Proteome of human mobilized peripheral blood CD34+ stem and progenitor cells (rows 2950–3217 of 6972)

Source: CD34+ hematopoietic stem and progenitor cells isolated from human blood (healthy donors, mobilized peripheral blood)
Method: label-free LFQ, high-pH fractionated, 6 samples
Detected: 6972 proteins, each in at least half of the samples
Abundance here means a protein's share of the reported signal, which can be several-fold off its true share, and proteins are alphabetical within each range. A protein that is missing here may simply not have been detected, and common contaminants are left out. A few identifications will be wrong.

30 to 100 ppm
AAK1 (AP2-associated protein kinase 1) [Q2M2I8]; ABCF3 (ATP-binding cassette sub-family F member 3) [Q9NUQ8]; ABL1 (Tyrosine-protein kinase ABL1) [P00519]; ACACA (Acetyl-CoA carboxylase 1) [Q13085]; ACBD3 (Golgi resident protein GCP60) [Q9H3P7]; ACOX1 (Peroxisomal acyl-coenzyme A oxidase 1) [Q15067]; ACSL5 (Long-chain-fatty-acid--CoA ligase 5) [Q9ULC5]; ACSS2 (Acetyl-coenzyme A synthetase, cytoplasmic) [Q9NR19]; AGPAT5 (1-acyl-sn-glycerol-3-phosphate acyltransferase epsilon) [Q9NUQ2]; AK4 (Adenylate kinase 4, mitochondrial) [P27144]; ANKRD17 (Ankyrin repeat domain-containing protein 17) [O75179]; ANKS1A (Ankyrin repeat and SAM domain-containing protein 1A) [Q92625]; AP1G2 (AP-1 complex subunit gamma-like 2) [O75843]; ARFGAP1 (ADP-ribosylation factor GTPase-activating protein 1) [Q8N6T3]; ARID4A (AT-rich interactive domain-containing protein 4A) [P29374]; ARIH1 (E3 ubiquitin-protein ligase ARIH1) [Q9Y4X5]; ARMC10 (Armadillo repeat-containing protein 10) [Q8N2F6]; ARMC6 (Armadillo repeat-containing protein 6) [Q6NXE6]; ATAD1 (Outer mitochondrial transmembrane helix translocase) [Q8NBU5]; ATAD2B (ATPase family AAA domain-containing protein 2B) [Q9ULI0]; ATF1 (Cyclic AMP-dependent transcription factor ATF-1) [P18846]; ATP1B3 (Sodium/potassium-transporting ATPase subunit beta-3) [P54709]; ATP6V0D1 (V-type proton ATPase subunit d 1) [P61421]; BAG4 (BAG family molecular chaperone regulator 4) [O95429]; BCKDHB (2-oxoisovalerate dehydrogenase subunit beta, mitochondrial) [P21953]; BCL11A (BCL11 transcription factor A) [Q9H165]; BCL2L13 (Bcl-2-like protein 13) [Q9BXK5]; BORCS6 (BLOC-1-related complex subunit 6) [Q96GS4].
BRD1 (Bromodomain-containing protein 1) [O95696]; BRK1 (Protein BRICK1) [Q8WUW1]; BSPRY (B box and SPRY domain-containing protein) [Q5W0U4]; BST2 (Bone marrow stromal antigen 2) [Q10589]; CARS2 (Probable cysteine--tRNA ligase, mitochondrial) [Q9HA77]; CASP10 (Caspase-10) [Q92851]; CBL (E3 ubiquitin-protein ligase CBL) [P22681]; CBX2 (Chromobox protein homolog 2) [Q14781]; CC2D1A (Coiled-coil and C2 domain-containing protein 1A) [Q6P1N0]; CCDC88B (Coiled-coil domain-containing protein 88B) [A6NC98]; CCDC9 (Coiled-coil domain-containing protein 9) [Q9Y3X0]; CDC23 (Cell division cycle protein 23 homolog) [Q9UJX2]; CDK1 (Cyclin-dependent kinase 1) [P06493]; CETN2 (Centrin-2) [P41208]; CHD2 (Chromodomain-helicase-DNA-binding protein 2) [O14647]; CHEK2 (Serine/threonine-protein kinase Chk2) [O96017]; CHLSN (Protein cholesin) [Q9BRJ6]; CHMP3 (Charged multivesicular body protein 3) [Q9Y3E7]; CLNS1A (Methylosome subunit pICln) [P54105]; CLYBL (Citramalyl-CoA lyase, mitochondrial) [Q8N0X4]; CNOT2 (CCR4-NOT transcription complex subunit 2) [Q9NZN8]; COPS8 (COP9 signalosome complex subunit 8) [Q99627]; CPNE2 (Copine-2) [Q96FN4]; CPSF4 (Cleavage and polyadenylation specificity factor subunit 4) [O95639]; CREB1 (Cyclic AMP-responsive element-binding protein 1) [P16220]; CRTC3 (CREB-regulated transcription coactivator 3) [Q6UUV7]; CWF19L2 (CWF19-like protein 2) [Q2TBE0]; DCAF13 (DDB1- and CUL4-associated factor 13) [Q9NV06].
DDX10 (Probable ATP-dependent RNA helicase DDX10) [Q13206]; DEFA1 (Neutrophil defensin 1) [P59665]; DENND4A (C-myc promoter-binding protein) [Q7Z401]; DHODH (Dihydroorotate dehydrogenase (quinone), mitochondrial) [Q02127]; DHX37 (Probable ATP-dependent RNA helicase DHX37) [Q8IY37]; DHX8 (ATP-dependent RNA helicase DHX8) [Q14562]; DICER1 (Endoribonuclease Dicer) [Q9UPY3]; DIP2B (Disco-interacting protein 2 homolog B) [Q9P265]; DNAJC11 (DnaJ homolog subfamily C member 11) [Q9NVH1]; DNASE2 (Deoxyribonuclease-2-alpha) [O00115]; DOCK5 (Dedicator of cytokinesis protein 5) [Q9H7D0]; DOK1 (Docking protein 1) [Q99704]; DPM1 (Dolichol-phosphate mannosyltransferase subunit 1) [O60762]; DPP9 (Dipeptidyl peptidase 9) [Q86TI2]; DPPA4 (Developmental pluripotency-associated protein 4) [Q7L190]; DRG2 (Developmentally-regulated GTP-binding protein 2) [P55039]; DYNC1LI2 (Cytoplasmic dynein 1 light intermediate chain 2) [O43237]; DYRK1A (Dual specificity tyrosine-phosphorylation-regulated kinase 1A) [Q13627]; EIF4EBP2 (Eukaryotic translation initiation factor 4E-binding protein 2) [Q13542]; ELOA (Elongin-A) [Q14241]; ELP2 (Elongator complex protein 2) [Q6IA86]; EMC1 (ER membrane protein complex subunit 1) [Q8N766]; EMC8 (ER membrane protein complex subunit 8) [O43402]; ENO3 (Beta-enolase) [P13929]; EPB41L3 (Band 4.1-like protein 3) [Q9Y2J2]; ESF1 (ESF1 homolog) [Q9H501]; EXOSC9 (Exosome complex component RRP45) [Q06265]; F11R (Junctional adhesion molecule A) [Q9Y624].
FGFR1OP2 (FGFR1 oncogene partner 2) [Q9NVK5]; FHL3 (Four and a half LIM domains protein 3) [Q13643]; FIBP (Acidic fibroblast growth factor intracellular-binding protein) [O43427]; FLI1 (Friend leukemia integration 1 transcription factor) [Q01543]; FOXK2 (Forkhead box protein K2) [Q01167]; FYCO1 (FYVE and coiled-coil domain-containing protein 1) [Q9BQS8]; GALK2 (N-acetylgalactosamine kinase) [Q01415]; GOLGA5 (Golgin subfamily A member 5) [Q8TBA6]; GPATCH11 (G patch domain-containing protein 11) [Q8N954]; GPX7 (Glutathione peroxidase 7) [Q96SL4]; GSK3A (Glycogen synthase kinase-3 alpha) [P49840]; GTF3C3 (General transcription factor 3C polypeptide 3) [Q9Y5Q9]; HECTD3 (E3 ubiquitin-protein ligase HECTD3) [Q5T447]; HPCAL1 (Hippocalcin-like protein 1) [P37235]; HS1BP3 (HCLS1-binding protein 3) [Q53T59]; HSH2D (Hematopoietic SH2 domain-containing protein) [Q96JZ2]; HTATIP2 (Protein HTATIP2) [Q9BUP3]; IFT88 (Intraflagellar transport protein 88 homolog) [Q13099]; IGKC (Immunoglobulin kappa constant) [P01834]; IL18 (Interleukin-18) [Q14116]; IMP4 (U3 small nucleolar ribonucleoprotein protein IMP4) [Q96G21]; INF2 (Inverted formin-2) [Q27J81]; INTS7 (Integrator complex subunit 7) [Q9NVH2]; INTS9 (Integrator complex subunit 9) [Q9NV88]; ISCU (Iron-sulfur cluster assembly enzyme ISCU) [Q9H1K1]; ITGAX (Integrin alpha-X) [P20702]; JAK1 (Tyrosine-protein kinase JAK1) [P23458]; JMJD1C (Probable JmjC domain-containing histone demethylation protein 2C) [Q15652].
KAT5 (Histone acetyltransferase KAT5) [Q92993]; KAT7 (Histone acetyltransferase KAT7) [O95251]; KDM3A (Lysine-specific demethylase 3A) [Q9Y4C1]; KNTC1 (Kinetochore-associated protein 1) [P50748]; LAMTOR2 (Ragulator complex protein LAMTOR2) [Q9Y2Q5]; LAS1L (Ribosomal biogenesis protein LAS1L) [Q9Y4W2]; LPXN (Leupaxin) [O60711]; LUC7L (Putative RNA-binding protein Luc7-like 1) [Q9NQ29]; LYPLAL1 (Lysophospholipase-like protein 1) [Q5VWZ2]; MAP2K4 (Dual specificity mitogen-activated protein kinase kinase 4) [P45985]; MAP2K6 (Dual specificity mitogen-activated protein kinase kinase 6) [P52564]; MCM3AP (Germinal-center associated nuclear protein) [O60318]; MCRIP1 (Mapk-regulated corepressor-interacting protein 1) [C9JLW8]; METTL14 (N(6)-adenosine-methyltransferase non-catalytic subunit METTL14) [Q9HCE5]; METTL16 (RNA N(6)-adenosine-methyltransferase METTL16) [Q86W50]; MGST3 (Glutathione S-transferase 3, mitochondrial) [O14880]; Mgu (Uroporphyrinogen-III synthase) [P10746]; MIER1 (Mesoderm induction early response protein 1) [Q8N108]; MORC2 (ATPase MORC2) [Q9Y6X9]; MPHOSPH8 (M-phase phosphoprotein 8) [Q99549]; MRPL40 (Large ribosomal subunit protein mL40) [Q9NQ50]; MRPS25 (Small ribosomal subunit protein mS25) [P82663]; MRPS35 (Small ribosomal subunit protein mS35) [P82673]; MRPS7 (Small ribosomal subunit protein uS7m) [Q9Y2R9]; MTHFD2 (Bifunctional methylenetetrahydrofolate dehydrogenase/cyclohydrolase, mitochondrial) [P13995]; MTIF2 (Translation initiation factor IF-2, mitochondrial) [P46199]; MTM1 (Myotubularin) [Q13496]; MTMR14 (Phosphatidylinositol-3,5-bisphosphate 3-phosphatase MTMR14) [Q8NCE2].
MTNAP1 (Mitochondrial nucleoid-associated protein 1) [Q9BSJ5]; MX1 (Interferon-induced GTP-binding protein Mx1) [P20591]; MYH11 (Myosin-11) [P35749]; MZB1 (Marginal zone B- and B1-cell-specific protein) [Q8WU39]; NAXD (ATP-dependent (S)-NAD(P)H-hydrate dehydratase) [Q8IW45]; NCF4 (Neutrophil cytosol factor 4) [Q15080]; NCK1 (SH2/SH3 adapter protein NCK1) [P16333]; NDRG3 (Protein NDRG3) [Q9UGV2]; NDUFB9 (NADH dehydrogenase [ubiquinone] 1 beta subcomplex subunit 9) [Q9Y6M9]; NDUFS7 (NADH dehydrogenase [ubiquinone] iron-sulfur protein 7, mitochondrial) [O75251]; NEDD4 (E3 ubiquitin-protein ligase NEDD4) [P46934]; NEK7 (Serine/threonine-protein kinase Nek7) [Q8TDX7]; NFIC (Nuclear factor 1 C-type) [P08651]; NFRKB (Nuclear factor related to kappa-B-binding protein) [Q6P4R8]; NKTR (NK-tumor recognition protein) [P30414]; NLRX1 (NLR family member X1) [Q86UT6]; NPEPL1 (Probable aminopeptidase NPEPL1) [Q8NDH3]; NR2C2 (Nuclear receptor subfamily 2 group C member 2) [P49116]; NRF1 (Nuclear respiratory factor 1) [Q16656]; NSD1 (Histone-lysine N-methyltransferase, H3 lysine-36 specific) [Q96L73]; NSD2 (Histone-lysine N-methyltransferase NSD2) [O96028]; NUP43 (Nucleoporin Nup43) [Q8NFH3]; ORC2 (Origin recognition complex subunit 2) [Q13416]; ORC3 (Origin recognition complex subunit 3) [Q9UBD5]; PANK4 (4'-phosphopantetheine phosphatase) [Q9NVE7]; PAXBP1 (PAX3- and PAX7-binding protein 1) [Q9Y5B6]; PDLIM2 (PDZ and LIM domain protein 2) [Q96JY6]; PGM3 (Phosphoacetylglucosamine mutase) [O95394].
PGP (Glycerol-3-phosphate phosphatase) [A6NDG6]; PIK3C2A (Phosphatidylinositol 4-phosphate 3-kinase C2 domain-containing subunit alpha) [O00443]; PIP4K2B (Phosphatidylinositol 5-phosphate 4-kinase type-2 beta) [P78356]; PITHD1 (PITH domain-containing protein 1) [Q9GZP4]; PLCB3 (1-phosphatidylinositol 4,5-bisphosphate phosphodiesterase beta-3) [Q01970]; PMM2 (Phosphomannomutase 2) [O15305]; POLA2 (DNA polymerase alpha subunit B) [Q14181]; POLE (DNA polymerase epsilon catalytic subunit A) [Q07864]; POLR1E (DNA-directed RNA polymerase I subunit RPA49) [Q9GZS1]; POLR2G (DNA-directed RNA polymerase II subunit RPB7) [P62487]; POLR3D (DNA-directed RNA polymerase III subunit RPC4) [P05423]; PPBP (Platelet basic protein) [P02775]; PPFIBP1 (Liprin-beta-1) [Q86W92]; PPIE (Peptidyl-prolyl cis-trans isomerase E) [Q9UNP9]; PPM1B (Protein phosphatase 1B) [O75688]; PPOX (Protoporphyrinogen oxidase) [P50336]; PPP1CC (Serine/threonine-protein phosphatase PP1-gamma catalytic subunit) [P36873]; PRIM2 (DNA primase large subunit) [P49643]; PRPF39 (Pre-mRNA-processing factor 39) [Q86UA1]; PRRC1 (Protein PRRC1) [Q96M27]; PTCD3 (Small ribosomal subunit protein mS39) [Q96EY7]; RAB11FIP1 (Rab11 family-interacting protein 1) [Q6WKZ4]; RAB18 (Ras-related protein Rab-18) [Q9NP72]; RAB5B (Ras-related protein Rab-5B) [P61020]; RABGAP1L (Rab GTPase-activating protein 1-like) [Q5R372]; RABGGTA (Geranylgeranyl transferase type-2 subunit alpha) [Q92696]; RAD54L2 (Helicase ARIP4) [Q9Y4B4]; RAPGEF2 (Rap guanine nucleotide exchange factor 2) [Q9Y4G8].
RBMXL1 (RNA binding motif protein, X-linked-like-1) [Q96E39]; RBPJ (Recombining binding protein suppressor of hairless) [Q06330]; REL (Proto-oncogene c-Rel) [Q04864]; RNF113A (E3 ubiquitin-protein ligase RNF113A) [O15541]; RNGTT (mRNA-capping enzyme) [O60942]; RREB1 (Ras-responsive element-binding protein 1) [Q92766]; RSBN1 (Lysine-specific demethylase 9) [Q5VWQ0]; RYBP (RING1 and YY1-binding protein) [Q8N488]; SDAD1 (Protein SDA1 homolog) [Q9NVU7]; SEC11A (Signal peptidase complex catalytic subunit SEC11A) [P67812]; SERPINB10 (Serpin B10) [P48595]; SETDB1 (Histone-lysine N-methyltransferase SETDB1) [Q15047]; SF3B4 (Splicing factor 3B subunit 4) [Q15427]; SFSWAP (Splicing factor, suppressor of white-apricot homolog) [Q12872]; SHPK (Sedoheptulokinase) [Q9UHJ6]; SLC25A22 (Mitochondrial glutamate carrier 1) [Q9H936]; SMAD1 (Mothers against decapentaplegic homolog 1) [Q15797]; SMARCAL1 (SWI/SNF-related matrix-associated actin-dependent regulator of chromatin subfamily A-like protein 1) [Q9NZC9]; SMN1 (Survival motor neuron protein) [Q16637]; SMPD4 (Sphingomyelin phosphodiesterase 4) [Q9NXE4]; SNRPA (U1 small nuclear ribonucleoprotein A) [P09012]; SP110 (Sp110 nuclear body protein) [Q9HB58]; SP4 (Transcription factor Sp4) [Q02446]; SPTB (Spectrin beta chain, erythrocytic) [P11277]; SQSTM1 (Sequestosome-1) [Q13501]; SSU72 (RNA polymerase II subunit A C-terminal domain phosphatase SSU72) [Q9NP77]; STAT2 (Signal transducer and activator of transcription 2) [P52630]; STAT5B (Signal transducer and activator of transcription 5B) [P51692].
STEEP1 (STING ER exit protein) [Q9H5V9]; STK24 (Serine/threonine-protein kinase 24) [Q9Y6E0]; STT3A (Dolichyl-diphosphooligosaccharide--protein glycosyltransferase subunit STT3A) [P46977]; STUB1 (E3 ubiquitin-protein ligase CHIP) [Q9UNE7]; STX12 (Syntaxin-12) [Q86Y82]; SUGP1 (SURP and G-patch domain-containing protein 1) [Q8IWZ8]; SULT1A4/SULT1A3 (Sulfotransferase 1A4) [P0DMN0]; SYNRG (Synergin gamma) [Q9UMZ2]; SYTL4 (Synaptotagmin-like protein 4) [Q96C24]; TAB1 (TGF-beta-activated kinase 1 and MAP3K7-binding protein 1) [Q15750]; TAF4 (Transcription initiation factor TFIID subunit 4) [O00268]; TBC1D2 (TBC1 domain family member 2A) [Q9BYX2]; TFIP11 (Tuftelin-interacting protein 11) [Q9UBB9]; TGFBRAP1 (Transforming growth factor-beta receptor-associated protein 1) [Q8WUH2]; TLE5 (TLE family member 5) [Q08117]; TMED8 (Protein TMED8) [Q6PL24]; TMEM109 (Voltage-gated monoatomic cation channel TMEM109) [Q9BVC6]; TMSB15B/TMSB15A (Thymosin beta-15B) [P0CG35]; TOLLIP (Toll-interacting protein) [Q9H0E2]; TOMM22 (Mitochondrial import receptor subunit TOM22 homolog) [Q9NS69]; TSC22D4 (TSC22 domain family protein 4) [Q9Y3Q8]; TTC38 (Tetratricopeptide repeat protein 38) [Q5R3I4]; TTC4 (Tetratricopeptide repeat protein 4) [O95801]; TTC9C (Tetratricopeptide repeat protein 9C) [Q8N5M4]; TUT7 (Terminal uridylyltransferase 7) [Q5VYS8]; UBAP2 (Ubiquitin-associated protein 2) [Q5T6F2]; UBN1 (Ubinuclein-1) [Q9NPG3]; UTP11 (Probable U3 small nucleolar RNA-associated protein 11) [Q9Y3A2].
UVRAG (UV radiation resistance-associated gene protein) [Q9P2Y5]; VAMP3 (Vesicle-associated membrane protein 3) [Q15836]; VIPAS39 (Spermatogenesis-defective protein 39 homolog) [Q9H9C1]; VPS13A (Intermembrane lipid transfer protein VPS13A) [Q96RL7]; VPS35L (VPS35 endosomal protein-sorting factor-like) [Q7Z3J2]; VPS41 (Vacuolar protein sorting-associated protein 41 homolog) [P49754]; WDR11 (WD repeat-containing protein 11) [Q9BZH6]; WDR26 (WD repeat-containing protein 26) [Q9H7D7]; WDR75 (WD repeat-containing protein 75) [Q8IWA0]; YEATS4 (YEATS domain-containing protein 4) [O95619]; ZC3H7A (Zinc finger CCCH domain-containing protein 7A) [Q8IWR0]; ZC3HC1 (Zinc finger C3HC-type protein 1) [Q86WB0]; ZFAND1 (AN1-type zinc finger protein 1) [Q8TCF1]; ZFP91 (E3 ubiquitin-protein ligase ZFP91) [Q96JP5]; ZMIZ1 (Zinc finger MIZ domain-containing protein 1) [Q9ULJ6]; ZNF24 (Zinc finger protein 24) [P17028].